**eIF3-S8 – Eukaryotic translation initiation factor 3 subunit C, Anopheles gambiae [Q7PMU8]**

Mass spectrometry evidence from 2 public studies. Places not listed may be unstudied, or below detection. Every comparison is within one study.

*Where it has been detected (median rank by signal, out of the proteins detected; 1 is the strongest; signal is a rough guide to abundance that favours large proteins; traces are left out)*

* salivary gland (Anopheles gambiae with Plasmodium berghei) | #270 of 3000 (1 study)
* salivary gland | #270 of 2600 (1 study)
* Ag55 cells (Anopheles gambiae with Autographa californica multiple nucleopolyhedrovirus) | #450 of 1300 (1 study)